**Oryza sativa 3-oxoacyl-[acyl-carrier-protein] synthase (Os06g0196600)**

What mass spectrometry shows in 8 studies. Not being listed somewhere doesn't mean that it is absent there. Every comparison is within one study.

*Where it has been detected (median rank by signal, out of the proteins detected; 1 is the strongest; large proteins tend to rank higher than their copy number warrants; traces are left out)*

* shoot  no. 220 of 4300 (1 study)
* shoot (Oryza sativa with Rhizoctonia solani)  no. 260 of 4300 (1 study)
* seed  no. 390 of 6000 (1 study)
* cultured cells  no. 270 of 1900 (1 study)
* leaf  no. 990 of 7700 (4 studies, 320 to 3000)
* seedling  no. 1100 of 4200 (1 study)

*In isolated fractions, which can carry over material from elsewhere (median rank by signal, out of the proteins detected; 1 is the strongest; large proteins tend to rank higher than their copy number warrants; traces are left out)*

* mature grain, starch granules  no. 310 of 1200 (1 study)
* shoot, extracellular vesicles  no. 850 of 3900 (1 study)
* shoot, extracellular vesicles (Oryza sativa with Rhizoctonia solani)  no. 940 of 3300 (1 study)